## DNA-directed RNA polymerase II subunit RPB11-b1 (POLR2J2), Homo sapiens

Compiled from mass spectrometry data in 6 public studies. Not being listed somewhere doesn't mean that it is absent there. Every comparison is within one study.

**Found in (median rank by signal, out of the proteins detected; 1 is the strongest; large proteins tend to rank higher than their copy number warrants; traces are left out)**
bone marrow plasma cells [no. 1200 of 2800 (1 study)]
U2OS cells [no. 3500 of 9300 (2 studies, 2500 to 4500)]
NB1 cells [no. 3600 of 8300 (2 studies, 3200 to 4100)]
kidney tubular epithelial cells [no. 6400 of 9200 (1 study)]

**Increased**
CD44 siRNA knockdown vs control — human MDA-MB-468 breast cancer cells — 1.4× (n=3)